== Burkholderia cenocepacia BCAM2561 (4-aminobutyrate aminotransferase) ==

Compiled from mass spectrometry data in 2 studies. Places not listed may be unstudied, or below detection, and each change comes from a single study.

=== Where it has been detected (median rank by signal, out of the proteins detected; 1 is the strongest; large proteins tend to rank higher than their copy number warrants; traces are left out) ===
• cultured cells; #360 of 2200 (2 studies, 72 to 660)

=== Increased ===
• pglL complemented vs pglL deletion [Burkholderia cenocepacia K56-2 whole cells grown in LB]: 1.6× (n=5)

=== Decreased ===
• OGC deletion vs wild type [Burkholderia cenocepacia K56-2 whole cells grown in LB]: 1.6× (n=5)